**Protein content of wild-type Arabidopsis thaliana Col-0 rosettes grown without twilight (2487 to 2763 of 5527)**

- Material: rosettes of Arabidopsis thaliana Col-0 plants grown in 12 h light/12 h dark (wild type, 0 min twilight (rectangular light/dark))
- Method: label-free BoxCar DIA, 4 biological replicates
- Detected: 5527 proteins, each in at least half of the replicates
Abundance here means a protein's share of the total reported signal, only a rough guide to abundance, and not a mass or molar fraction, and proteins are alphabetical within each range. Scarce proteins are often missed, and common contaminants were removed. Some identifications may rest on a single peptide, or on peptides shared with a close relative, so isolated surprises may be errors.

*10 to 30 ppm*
- AARE Acylamino-acid-releasing enzyme [Q84LM4]
- ABCC14 ABC transporter C family member 14 [Q9LZJ5]
- ABCI12 Protein ABCI12, chloroplastic [Q944H2]
- ACER Alkaline ceramidase [Q94IB9]
- ACLA-3 ATP-citrate synthase alpha chain protein 3 [O80526]
- ACX4 Acyl-coenzyme A oxidase 4, peroxisomal [Q96329]
- ADF4 Actin-depolymerizing factor 4 [Q9ZSK3]
- ADT2 Arogenate dehydratase/prephenate dehydratase 2, chloroplastic [Q9SSE7]
- AGD5 ADP-ribosylation factor GTPase-activating protein AGD5 [Q9FL69]
- AGM1 Arabinogalactan O-methyltransferase 1 [Q9C7F9]
- AGT2 Alanine--glyoxylate aminotransferase 2 homolog 1, mitochondrial [Q940M2]
- ALY1 THO complex subunit 4A [Q8L773]
- AP1M2 AP-1 complex subunit mu-2 [O22715]
- APA1 Aspartic proteinase A1 [O65390]
- ARA1 L-arabinokinase [O23461]
- At1g02475 Polyketide cyclase/dehydrase and lipid transport superfamily protein [AT1G02475]
- AT1G05070 transmembrane protein%2C putative (DUF1068)
- At1g06650 1-aminocyclopropane-1-carboxylate oxidase homolog 3 [Q8H1S4]
- At1g16350 Inosine-5'-monophosphate dehydrogenase 2 [Q9SA34]
- At1g17620 Late embryogenesis abundant (LEA) hydroxyproline-rich glycoprotein family [AT1G17620]
- AT1G19740.1 ATP-dependent protease La (LON) domain protein
- At1g21080 DNAJ heat shock N-terminal domain-containing protein [AT1G21080]
- At1g21670 DPP6 amino-terminal domain protein [AT1G21670]
- AT1G22660 Polynucleotide adenylyltransferase family protein
- At1g28670 GDSL esterase/lipase At1g28670 [Q38894]
- AT1G29040 50S ribosomal protein L34
- AT1G29250.1 Alba DNA/RNA-binding protein
- At1g30630 Coatomer subunit epsilon-1 [Q9SA78]
- At1g33040 Nascent polypeptide-associated complex subunit alpha-like protein 5 [Q8LGC6]
- At1g33811 GDSL esterase/lipase At1g33811 [Q8L5Z1]
- AT1G43860 sequence-specific DNA binding transcription factor
- AT1G53380 Uncharacterized protein At1g53380
- At1g54860 Glycoprotein membrane precursor GPI-anchored [AT1G54860]
- At1g59600 ZCW7 [AT1G59600]
- At1g60070 AP-1 complex subunit gamma-2 [Q9ZUI6]
- At1g63290 Aldolase-type TIM barrel family protein [AT1G63290]
- At1g68680 SH3/FCH domain protein [AT1G68680]
- At1g75460 ATP-dependent protease La (LON) domain protein [AT1G75460]
- AT1G76140 Prolyl oligopeptidase family protein
- At1g76810 eukaryotic translation initiation factor 2 (eIF-2) family protein [AT1G76810]
- At1g78820 EP1-like glycoprotein 1 [Q9ZVA1]
- At2g03420 Uncharacterized protein At2g03420 [AT2G03420]
- AT2G04690 Pyridoxamine 5'-phosphate oxidase family protein
- At2g18990 Thioredoxin domain-containing protein 9 homolog [O64628]
- At2g20280 Zinc finger CCCH domain-containing protein 21 [Q9SK74]
- AT2G21270 ubiquitin fusion degradation 1
- At2g26730 Probable inactive receptor kinase At2g26730 [O48788]
- At2g27290 FAM210B-like protein%2C putative (DUF1279) [AT2G27290]
- At2g27730 Uncharacterized protein At2g27730, mitochondrial [Q9ZUX4]
- At2g30660 Probable 3-hydroxyisobutyryl-CoA hydrolase 3 [Q6NMB0]
- At2g33590 NAD(P)-binding Rossmann-fold superfamily protein [AT2G33590]
- AT2G35810 ureidoglycolate hydrolase
- AT2G39630 Nucleotide-diphospho-sugar transferases superfamily protein
- At2g40660 Nucleic acid-binding%2C OB-fold-like protein [AT2G40660]
- At2g41950 DNA-directed RNA polymerase subunit beta [AT2G41950]
- At2g42770 Peroxisomal membrane 22 kDa (Mpv17/PMP22) family protein [AT2G42770]
- At2g44870 replicase polyprotein 1ab protein [AT2G44870]
- At2g47970 NPL4-like protein 2 [O82264]
- AT3G05600 alpha/beta-Hydrolases superfamily protein
- At3g07320 O-Glycosyl hydrolases family 17 protein [AT3G07320]
- AT3G10840 alpha/beta-Hydrolases superfamily protein
- At3g11320/UUAT1/At5g05820 Probable sugar phosphate/phosphate translocator At3g11320 [Q5XF09]
- AT3G11930 Adenine nucleotide alpha hydrolases-like superfamily protein
- AT3G12670.1 CTP synthase family protein
- At3g19340 aminopeptidase (DUF3754) [AT3G19340]
- AT3G20370 TRAF-like family protein
- At3g23620 Ribosome production factor 2 homolog [Q9LUG5]
- At3g24190 Protein kinase superfamily protein [AT3G24190]
- At3g25545 trigger factor [AT3G25545]
- AT3G32930 6%2C7-dimethyl-8-ribityllumazine synthase
- At3g46100 Histidine--tRNA ligase, chloroplastic/mitochondrial [O82413]
- At3g53180 nodulin/glutamine synthase-like protein [AT3G53180]
- At3g56290 potassium transporter [AT3G56290]
- At3g59040 Pentatricopeptide repeat-containing protein At3g59040 [Q9LYT2]
- At4g01897 dihydroorotate dehydrogenase [AT4G01897]
- AT4G01995 beta-carotene isomerase D27
- At4g03150 plant/protein [AT4G03150]
- At4g08520 Coatomer subunit zeta-3 [Q8H1F4]
- At4g12770 Auxilin-related protein 2 [Q0WQ57]
- At4g17085 Putative membrane lipoprotein [AT4G17085]
- AT4G17140.2 pleckstrin homology (PH) domain-containing protein
- At4g17830 Acetylornithine deacetylase [Q9C5C4]
- At4g21770 RNA pseudouridine synthase 6, chloroplastic [Q9SVS0]
- AT4G24270 EMBRYO DEFECTIVE 140
- At4g24780 Probable pectate lyase 18 [Q9C5M8]
- AT4G26650 RNA-binding (RRM/RBD/RNP motifs) family protein
- At4g27720.1 Major facilitator superfamily protein [AT4G27720.1]
- At4g28440 Uncharacterized protein At4g28440 [O49453]
- AT4G29260.1 HAD superfamily%2C subfamily IIIB acid phosphatase
- At4g29680 Alkaline-phosphatase-like family protein [AT4G29680]
- At4g33480 BTB/POZ domain protein TNFAIP protein [AT4G33480]
- At4g34150 Calcium-dependent lipid-binding (CaLB domain) family protein [AT4G34150]
- At4g36530 alpha/beta-Hydrolases superfamily protein [AT4G36530]
- At4g38370 Phosphoglycerate mutase family protein [AT4G38370]
- AT4G38810.2 Calcium-binding EF-hand family protein
- AT5G01010 retinal-binding protein
- At5g10160 Thioesterase superfamily protein [AT5G10160]
- AT5G11480.1 P-loop containing nucleoside triphosphate hydrolases superfamily protein
- AT5G12240 octanoyltransferase
- At5g16450 Putative 4-hydroxy-4-methyl-2-oxoglutarate aldolase 2 [Q9FFE0]
- AT5G18190 Protein kinase family protein
- AT5G20140 SOUL heme-binding family protein
- At5g22620 Probable 2-carboxy-D-arabinitol-1-phosphatase [Q9FNJ9]
- At5g23400 Leucine-rich repeat (LRR) family protein [AT5G23400]
- AT5G23890 GPI-anchored adhesin-like protein
- At5g38360 alpha/beta-Hydrolases superfamily protein [AT5G38360]
- At5g39590 TLD-domain containing nucleolar protein [AT5G39590]
- At5g46680 Pentatricopeptide repeat-containing protein At5g46680 [Q56XR6]
- At5g48840 Pantoate--beta-alanine ligase [Q9FKB3]
- At5g50380 exocyst subunit exo70 family protein F1 [AT5G50380]
- At5g52190 Sugar isomerase (SIS) family protein [AT5G52190]
- At5g53540 P-loop containing nucleoside triphosphate hydrolases superfamily protein [AT5G53540]
- AT5G53860 embryo defective 2737
- At5g56260 Putative 4-hydroxy-4-methyl-2-oxoglutarate aldolase 3 [Q9FH13]
- AT5G57120 nucleolar/coiled-body phosphoprotein
- At5g58490 NAD(P)-binding Rossmann-fold superfamily protein [AT5G58490]
- AT5G61240 Leucine-rich repeat (LRR) family protein
- At5g61970 signal recognition particle-related / SRP-like protein [AT5G61970]
- At5g63440 UPF0235 protein At5g63440 [Q8GWQ6]
- At5g64380 Inositol monophosphatase family protein [AT5G64380]
- At5g67290 FAD-dependent oxidoreductase family protein [AT5G67290]
- ATO Splicing factor SF3a60 homolog [Q9FG01]
- ATS3A Embryo-specific protein ATS3A [Q681K2]
- B'DELTA Serine/threonine protein phosphatase 2A 55 kDa regulatory subunit B' delta isoform [Q9ZQY6]
- BAG7 BAG family molecular chaperone regulator 7 [Q9LVA0]
- BGAL8 Beta-galactosidase 8 [Q9SCV4]
- BGLU40 Beta-glucosidase 40 [Q9FZE0]
- BRN1 RNA-binding protein BRN1 [Q8LFS6]
- CALS1 Callose synthase 1 [Q9AUE0]
- CBC1/CBC2 Serine/threonine-protein kinase 54 [Q9SSA4]
- CCS1 Cytochrome c biogenesis protein CCS1, chloroplastic [Q9XIA4]
- CDKA-1 Cyclin-dependent kinase A-1 [P24100]
- CGL160 Protein CONSERVED ONLY IN THE GREEN LINEAGE 160, chloroplastic [O82279]
- CHMP1B ESCRT-related protein CHMP1B [Q9SSM4]
- CHUP1 Protein CHUP1, chloroplastic [Q9LI74]
- CIP1 COP1-interactive protein 1 [F4JZY1]
- CLC2 Clathrin light chain 2 [O04209]
- CLPF Clp protease adapter protein ClpF, chloroplastic [Q67Y99]
- CM1 Chorismate mutase 1, chloroplastic [P42738]
- COX5B-2 Cytochrome c oxidase subunit 5b-2, mitochondrial [Q9SSB8]
- CP12-2 Calvin cycle protein CP12-2, chloroplastic [Q9LZP9]
- CSD3 Superoxide dismutase [Cu-Zn] 3 [Q9FK60]
- CSN2 COP9 signalosome complex subunit 2 [Q8W207]
- CSP4 Cold shock domain-containing protein 4 [Q38896]
- CUT1 3-ketoacyl-CoA synthase 6 [Q9XF43]
- DCL Protein DCL homolog, chloroplastic [Q9C642]
- DIR6 Dirigent protein 6 [Q9SUQ8]
- DRP1C Phragmoplastin DRP1C [Q8LF21]
- DRP3A Dynamin-related protein 3A [Q8S944]
- ECA1 Calcium-transporting ATPase 1, endoplasmic reticulum-type [P92939]
- ECI2 Enoyl-CoA delta isomerase 2, peroxisomal [O23299]
- EGY2 Probable zinc metalloprotease EGY2, chloroplastic [Q9FFK3]
- EMB1187 Probable ethanolamine kinase [O81024]
- EPSIN1 Clathrin interactor EPSIN 1 [Q8VY07]
- ERD3 Probable methyltransferase PMT21 [Q94II3]
- ERD7 Protein EARLY-RESPONSIVE TO DEHYDRATION 7, chloroplastic [O48832]
- ERF1-2 Eukaryotic peptide chain release factor subunit 1-2 [Q9LPV8]
- EXO70A1 Exocyst complex component EXO70A1 [Q9LZD3]
- F3H Naringenin,2-oxoglutarate 3-dioxygenase [Q9S818]
- FAAH Fatty acid amide hydrolase [Q7XJJ7]
- FAH Fumarylacetoacetase [Q8RW90]
- FD3 Ferredoxin-3, chloroplastic [Q9ZQG8]
- FDC1 Ferredoxin C 1, chloroplastic [O23344]
- FER Receptor-like protein kinase FERONIA [Q9SCZ4]
- FKBP15-1 Peptidyl-prolyl cis-trans isomerase FKBP15-1 [Q38935]
- FKBP18 Peptidyl-prolyl cis-trans isomerase FKBP18, chloroplastic [Q9LM71]
- FTIP3 FT-interacting protein 3 [Q9M2R0]
- FTRA1 Ferredoxin-thioredoxin reductase subunit A1, chloroplastic [Q9FHL4]
- FTSHI1 Probable inactive ATP-dependent zinc metalloprotease FTSHI 1, chloroplastic [O22993]
- FTSHI2 Probable inactive ATP-dependent zinc metalloprotease FTSHI 2, chloroplastic [A8MPR5]
- FUM1 Fumarate hydratase 1, mitochondrial [P93033]
- GAE1 UDP-glucuronate 4-epimerase 1 [Q9M0B6]
- GAMMA-ADR AP-1 complex subunit gamma-1 [Q84K16]
- GET3D ATPase GET3D, chloroplastic [Q6DYE4]
- GGP3 Gamma-glutamyl peptidase 3 [Q9M0A5]
- GGT1 Glutathione hydrolase 1 [Q8VYW6]
- GLCNAC1PUT1 UDP-N-acetylglucosamine diphosphorylase 1 [Q940S3]
- GNAT8 GCN5-related N-acetyltransferase 8 [Q9ZV06]
- GSTU27 Glutathione S-transferase U27 [Q9LZG7]
- HOP1 Hsp70-Hsp90 organizing protein 1 [Q9LNB6]
- HSP70-16 Heat shock 70 kDa protein 16 [Q9SAB1]
- HSP90-4 Heat shock protein 90-4 [O03986]
- IMPL1 Phosphatase IMPL1, chloroplastic [Q94F00]
- INO80 Chromatin-remodeling ATPase INO80 [Q8RXS6]
- IPS1 Inositol-3-phosphate synthase isozyme 1 [P42801]
- IWS1 Protein IWS1 homolog 1 [F4ICK8]
- LIP2 Octanoyltransferase LIP2, mitochondrial [Q9SXP7]
- LKHA4 Leucine aminopeptidase [Q9FY49]
- LSM6B Sm-like protein LSM36B [O22823]
- LYM2 LysM domain-containing GPI-anchored protein 2 [O23006]
- MAP1D Methionine aminopeptidase 1D, chloroplastic/mitochondrial [Q9FV50]
- MBS2 Protein METHYLENE BLUE SENSITIVITY 2 [Q9FFD8]
- MEE40 Pentatricopeptide repeat-containing protein At3g53700, chloroplastic [Q9LFF1]
- MP3 Probable steroid-binding protein 3 [Q9SK39]
- MSRB5 Peptide methionine sulfoxide reductase B5 [Q9ZS91]
- MTERF4 Transcription termination factor MTERF4, chloroplastic [Q9ZT96]
- NCA1 Protein NCA1 [Q9M2V1]
- ndhE NAD(P)H-quinone oxidoreductase subunit 4L, chloroplastic [P26289]
- ndhO NAD(P)H-quinone oxidoreductase subunit O, chloroplastic [Q9S829]
- NMT3 Phosphoethanolamine N-methyltransferase 3 [Q9C6B9]
- NOP2A 25S rRNA (cytosine-C(5))-methyltransferase NOP2A [Q9FG73]
- NSI GCN5-related N-acetyltransferase 2, chloroplastic [Q7X9V3]
- NTR1 Thioredoxin reductase 1, mitochondrial [Q39243]
- NUDT19 Nudix hydrolase 19, chloroplastic [Q94A82]
- NUDT7 Nudix hydrolase 7 [Q9SU14]
- NUP155 Nuclear pore complex protein NUP155 [F4HXV6]
- NUP98B Nuclear pore complex protein NUP98B [F4ID16]
- PAC Protein PALE CRESS, chloroplastic [Q39089]
- PAE2 Proteasome subunit alpha type-5-B [Q42134]
- PAHX Phytanoyl-CoA dioxygenase [Q9ZVF6]
- PAL2 Phenylalanine ammonia-lyase 2 [P45724]
- PATL6 Patellin-6 [Q9SCU1]
- PDE338 Protein PIGMENT DEFECTIVE 338, chloroplastic [Q9M9H4]
- PDF1A Peptide deformylase 1A, chloroplastic/mitochondrial [Q9FV53]
- PDIL5-2 Protein disulfide-isomerase 5-2 [Q94F09]
- PES1 Phytyl ester synthase 1, chloroplastic [Q9ZVN2]
- PFD6 Prefoldin subunit 6 [Q2HIK4]
- PHB6 Prohibitin-6, mitochondrial [Q9SIL6]
- PID Protein kinase PINOID [O64682]
- PIP1.4 Probable aquaporin PIP1-4 [Q39196]
- PKP3 Plastidial pyruvate kinase 3, chloroplastic [Q93Z53]
- PLDALPHA2 Phospholipase D alpha 2 [Q9SSQ9]
- PP2AB1 Serine/threonine protein phosphatase 2A 55 kDa regulatory subunit B alpha isoform [Q38821]
- PPA1/PPA5 Soluble inorganic pyrophosphatase 1 [Q93V56]
- PPC4-2 Probable protein phosphatase 2C 21 [O81716]
- PPH1 Protein phosphatase 2C 57 [P49599]
- PROC1 Pyrroline-5-carboxylate reductase [P54904]
- PRP19B Pre-mRNA-processing factor 19 homolog 2 [O22785]
- PSAT2 Phosphoserine aminotransferase 2, chloroplastic [Q9SHP0]
- PUX3 Plant UBX domain-containing protein 3 [Q9SUG6]
- PYD1 Dihydropyrimidine dehydrogenase (NADP(+)), chloroplastic [Q9LVI9]
- RABA1G Ras-related protein RABA1g [Q9LK99]
- RALFL34 Protein RALF-like 34 [Q9FHA6]
- RANBP1B Ran-binding protein 1 homolog b [Q8RWG8]
- RANGAP1 RAN GTPase-activating protein 1 [Q9LE82]
- RBP45C Polyadenylate-binding protein RBP45C [Q93W34]
- RH5 DEAD-box ATP-dependent RNA helicase 5 [Q9C551]
- RHM2 Trifunctional UDP-glucose 4,6-dehydratase/UDP-4-keto-6-deoxy-D-glucose 3,5-epimerase/UDP-4-keto-L-rhamnose-reductase RHM2 [Q9LPG6]
- RHON1 Rho-N domain-containing protein 1, chloroplastic [Q94K75]
- RIBA3 Monofunctional riboflavin biosynthesis protein RIBA 3, chloroplastic [Q9FN89]
- RPN3B 26S proteasome non-ATPase regulatory subunit 3 homolog B [Q9LQR8]
- RPN8B 26S proteasome non-ATPase regulatory subunit 7 homolog B [Q9C774]
- RTNLB8 Reticulon-like protein B8 [Q9SS37]
- SAG20 Senescence associated gene 20 [Q94AK6]
- SC35 Serine/arginine-rich splicing factor SC35 [Q9FMG4]
- SCPL46 Serine carboxypeptidase-like 46 [Q8VY01]
- SCPL48 Serine carboxypeptidase-like 48 [Q56WF8]
- SDR Tropinone reductase homolog At2g29360 [Q9ZW19]
- SDRA Short-chain dehydrogenase/reductase SDRA [Q9S9W2]
- SEC23E Protein transport protein SEC23 E [Q9LUG1]
- SOT12 Cytosolic sulfotransferase 12 [P52839]
- SPS2 Solanesyl diphosphate synthase 2, chloroplastic [Q76FS5]
- SRP19 Signal recognition particle 19 kDa protein [Q943Z6]
- SS4 Probable starch synthase 4, chloroplastic/amyloplastic [Q0WVX5]
- SSU3 3-isopropylmalate dehydratase small subunit 3 [Q9LYT7]
- SUC1 Sucrose transport protein SUC1 [Q39232]
- SYP121 Syntaxin-121 [Q9ZSD4]
- SYP132 Syntaxin-132 [Q8VZU2]
- SYT2 Synaptotagmin-2 [B6ETT4]
- TAAC Thylakoid ADP,ATP carrier protein, chloroplastic [Q9M024]
- TATC Sec-independent protein translocase protein TATC, chloroplastic [Q9SJV5]
- TIF4A-3 Eukaryotic initiation factor 4A-3 [Q9CAI7]
- TMN7 Transmembrane 9 superfamily member 7 [Q9LIC2]
- TOD1 Alkaline ceramidase TOD1 [Q6DBD7]
- TOL1 TOM1-like protein 1 [Q9LFL3]
- TON2 Probable serine/threonine-protein phosphatase 2A regulatory subunit B'' subunit TON2 [Q9FEE2]
- U2AF35A/U2AF35B Splicing factor U2af small subunit A [Q9S709]
- UGT74C1 UDP-glycosyltransferase 74C1 [Q9SKC1]
- UGT74D1 UDP-glycosyltransferase 74D1 [Q9SKC5]
- UGT85A1 UDP-glycosyltransferase 85A1 [Q9SK82]
- UGT85A2 UDP-glycosyltransferase 85A2 [Q9ZWJ3]
- UREG Urease accessory protein G [O64700]
- VDAC4 Mitochondrial outer membrane protein porin 4 [Q9FKM2]
- WAK1 Wall-associated receptor kinase 1 [Q39191]
- WNK1/WNK2/WNK5 Serine/threonine-protein kinase WNK1 [Q9CAV6]
- ycf2-A Protein Ycf2 [P56786]
- YLMG1-1 YlmG homolog protein 1-1, chloroplastic [Q9SRS3]